## CELE_Y48G8AL.15, nucleoside-diphosphate kinase in Caenorhabditis elegans

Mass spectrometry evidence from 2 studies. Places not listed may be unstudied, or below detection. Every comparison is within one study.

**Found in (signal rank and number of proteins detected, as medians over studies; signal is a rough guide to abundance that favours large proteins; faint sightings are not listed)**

- whole animal — no. 2300 of 6000 (1 study)

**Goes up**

- whole adult Caenorhabditis elegans worms fed E. coli HT115 | tif-1A RNAi vs control RNAi at adult day 12 | quantified only in tif-1A day 12 (n=5)

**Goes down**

- whole adult Caenorhabditis elegans worms fed E. coli HT115 | adult day 12 vs adult day 2, both control RNAi | quantified only in control day 2 (n=5)